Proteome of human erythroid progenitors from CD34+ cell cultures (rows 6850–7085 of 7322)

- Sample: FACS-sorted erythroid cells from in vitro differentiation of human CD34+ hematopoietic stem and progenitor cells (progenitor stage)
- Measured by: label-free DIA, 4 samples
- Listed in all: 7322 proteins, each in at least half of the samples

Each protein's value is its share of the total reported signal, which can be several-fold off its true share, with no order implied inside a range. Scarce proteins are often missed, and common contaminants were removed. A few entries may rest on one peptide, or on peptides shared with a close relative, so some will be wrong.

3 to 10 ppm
- ADCY7 [P51828]
- ALOX5 [P09917]
- ARHGAP22 [Q7Z5H3]
- ATAT1 [Q5SQI0]
- ATF2 [P15336]
- ATF6 [P18850]
- BACH1 [O14867]
- BNIP3 [Q12983]
- BPHL [Q86WA6]
- C15orf39 [Q6ZRI6]
- C4B [P0C0L5]
- C7orf25 [Q9BPX7]
- CAPN15 [O75808]
- CCDC82 [Q8N4S0]
- CCHCR1 [Q8TD31]
- CD109 [Q6YHK3]
- CD276 [Q5ZPR3]
- CENPN [Q96H22]
- CEP95 [Q96GE4]
- CRPPA [A4D126]
- DNMT3B [Q9UBC3]
- DTWD1 [Q8N5C7]
- ECM1 [Q16610]
- EPB42 [P16452]
- EPN2 [O95208]
- FHIP2B [Q86V87]
- FRMD8 [Q9BZ67]
- GATAD1 [Q8WUU5]
- HGFAC [Q04756]
- HTT [P42858]
- ICE2 [Q659A1]
- INTS15 [Q96N11]
- JMJD1C [Q15652]
- JMY [Q8N9B5]
- KIF3A [Q9Y496]
- KLC2 [Q9H0B6]
- KLHL7 [Q8IXQ5]
- KPTN [Q9Y664]
- LPIN2 [Q92539]
- LRRC42 [Q9Y546]
- LRRC8D [Q7L1W4]
- MCM10 [Q7L590]
- MFAP3 [P55082]
- MFSD8 [A0A286YER2]
- MIB1 [Q86YT6]
- MITF [O75030]
- MUS81 [Q96NY9]
- MYO19 [Q96H55]
- MZT2A [Q6P582]
- NEURL4 [Q96JN8]
- NFXL1 [Q6ZNB6]
- NPEPL1 [Q8NDH3]
- NT5E [P21589]
- NUS1 [Q96E22]
- OAS3 [Q9Y6K5]
- PCMTD1 [Q96MG8]
- PEX26 [Q7Z412]
- POLL [Q9UGP5]
- POLRMT [O00411]
- PTCD2 [Q8WV60]
- RNF10 [Q8N5U6]
- RWDD2B [P57060]
- SERPINA3 [P01011]
- SGMS1 [Q86VZ5]
- SORBS1 [Q9BX66]
- SOWAHC [Q53LP3]
- SPATS2 [Q86XZ4]
- STRADA [Q7RTN6]
- SUSD1 [Q6UWL2]
- TAOK2 [Q9UL54]
- TMEM242 [Q9NWH2]
- TP53BP2 [Q13625]
- TPCN1 [Q9ULQ1]
- TRAF3IP3 [Q9Y228]
- UPF3A [Q9H1J1]
- USP33 [Q8TEY7]
- WDCP [Q9H6R7]
- WDR19 [Q8NEZ3]
- ZDHHC2 [Q9UIJ5]
- ZNF292 [O60281]
- ZNF304 [Q9HCX3]
- ZNF630 [Q2M218]
- ZNF644 [Q9H582]

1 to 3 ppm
- ADPRH [P54922]
- AKR1B10 [O60218]
- ANKLE1 [Q8NAG6]
- ANKRD10 [Q9NXR5]
- AP5M1 [Q9H0R1]
- APPL2 [Q8NEU8]
- ARHGAP11A [Q6P4F7]
- ARHGAP26 [Q9UNA1]
- ARHGAP30 [Q7Z6I6]
- ARHGAP5 [Q13017]
- ARL13B [Q3SXY8]
- ARL5A [Q9Y689]
- ASXL2 [Q76L83]
- AXIN1 [O15169]
- BBC3 [Q9BXH1]
- BIN3 [Q9NQY0]
- BRCA2 [P51587]
- BTBD2 [Q9BX70]
- CAB39L [Q9H9S4]
- CASP8AP2 [Q9UKL3]
- CBR3 [O75828]
- CCDC28B [Q9BUN5]
- CCDC69 [A6NI79]
- CCDC91 [Q7Z6B0]
- CDKN1B [P46527]
- CDT1 [Q9H211]
- CEBPZOS [A8MTT3]
- CEP290 [O15078]
- CEP78 [Q5JTW2]
- CHFR [Q96EP1]
- CIR1 [Q86X95]
- CLEC16A [Q2KHT3]
- CLK1 [P49759]
- COQ2 [Q96H96]
- CRAMP1 [Q96RY5]
- CTNNBIP1 [Q9NSA3]
- CYB5R4 [Q7L1T6]
- CYLD [Q9NQC7]
- DCAF15 [Q66K64]
- DEPTOR [Q8TB45]
- DGCR2 [P98153]
- DOT1L [Q8TEK3]
- E4F1 [Q66K89]
- EFCAB14 [O75071]
- EHD2 [Q9NZN4]
- ELAC1 [Q9H777]
- EPC2 [Q52LR7]
- ESCO1 [Q5FWF5]
- F13A1 [P00488]
- FAM118A [Q9NWS6]
- FBP1 [P09467]
- FBXO6 [Q9NRD1]
- FEZ2 [Q9UHY8]
- FNBP1L [Q5T0N5]
- FYB1 [O15117]
- GABPB2 [Q8TAK5]
- GALNT4 [Q8N4A0]
- GBGT1 [Q8N5D6]
- GBP4 [Q96PP9]
- GKAP1 [Q5VSY0]
- GP9 [P14770]
- GPATCH2L [Q9NWQ4]
- GPR180 [Q86V85]
- GUCD1 [Q96NT3]
- HAAO [P46952]
- HERC3 [Q15034]
- HRG [P04196]
- IFT172 [Q9UG01]
- IFT43 [Q96FT9]
- IL9R [Q01113]
- IQGAP3 [Q86VI3]
- IRS2 [Q9Y4H2]
- ITPKC [Q96DU7]
- KMT5C [Q86Y97]
- LCMT2 [O60294]
- LEPROT [O15243]
- LMO7 [Q8WWI1]
- LNX2 [Q8N448]
- LRP5 [O75197]
- MAFF [Q9ULX9]
- MAP1LC3A [Q9H492]
- MAPK7 [Q13164]
- MDM1 [Q8TC05]
- MED11 [Q9P086]
- METAP1D [Q6UB28]
- MLLT3 [P42568]
- MMADHC [Q9H3L0]
- MTCL2 [O94964]
- MTFR1 [Q15390]
- MYO1E [Q12965]
- NSUN3 [Q9H649]
- NUDT8 [Q8WV74]
- OGFRL1 [Q5TC84]
- PAG1 [Q9NWQ8]
- PCGF5 [Q86SE9]
- PIK3C2A [O00443]
- PIP5K1B [O14986]
- PLA2G12A [Q9BZM1]
- PLXDC2 [Q6UX71]
- PPM1D [O15297]
- PRAG1 [Q86YV5]
- PRICKLE3 [O43900]
- PRKY/PRKX [O43930]
- PSKH1 [P11801]
- PXMP4 [Q9Y6I8]
- R3HDM4 [Q96D70]
- RAD51B [O15315]
- RALGAPA2 [Q2PPJ7]
- RCN3 [Q96D15]
- RFWD3 [Q6PCD5]
- SBF1 [O95248]
- SCAND1 [P57086]
- SCLT1 [Q96NL6]
- SETD1B [Q9UPS6]
- SFR1 [Q86XK3]
- SGK1 [O00141]
- SGO1 [Q5FBB7]
- SIK3 [Q9Y2K2]
- SLC16A10 [Q8TF71]
- SLC25A35 [Q3KQZ1]
- SLC29A2 [Q14542]
- SLC2A4 [P14672]
- SNAPC4 [Q5SXM2]
- SNX18 [Q96RF0]
- SNX4 [O95219]
- SPICE1 [Q8N0Z3]
- STARD3 [Q14849]
- STX3 [Q13277]
- TADA2A [O75478]
- TBC1D31 [Q96DN5]
- TCEAL4 [Q96EI5]
- TECPR1 [Q7Z6L1]
- TET2 [Q6N021]
- TMEM181 [Q9P2C4]
- TNFSF12/TNFSF13 [O43508]
- TNRC6A [Q8NDV7]
- TRIM38 [O00635]
- TSTD1 [Q8NFU3]
- TUBGCP5 [Q96RT8]
- UBOX5 [O94941]
- USP20 [Q9Y2K6]
- USP42 [Q9H9J4]
- YY1AP1 [Q9H869]
- ZBED4 [O75132]
- ZBTB14 [O43829]
- ZBTB40 [Q9NUA8]
- ZMAT5 [Q9UDW3]
- ZMIZ2 [Q8NF64]
- ZNF155 [Q12901]
- ZNF48 [Q96MX3]
- ZNF516 [Q92618]
- ZNF562 [Q6V9R5]
- ZSCAN26 [Q16670]